Title: yhzB (Uncharacterized protein YhzB) in Bacillus subtilis

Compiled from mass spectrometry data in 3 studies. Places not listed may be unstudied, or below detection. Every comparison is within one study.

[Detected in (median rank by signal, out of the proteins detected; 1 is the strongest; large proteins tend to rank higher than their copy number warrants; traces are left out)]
• spores and germinating cells [rank 980 of 1500 (1 study)]
• pellicle biofilm [rank 1400 of 2500 (1 study)]

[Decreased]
• Bacillus subtilis PY79 cells with stop codons in rsbRA and rsbS and deletion of other stressosome components vs Bacillus subtilis PY79 wild-type cells | rsbRA and rsbS stop codons with other stressosome component deletions vs wild type, untreated | 1.7x (n=3)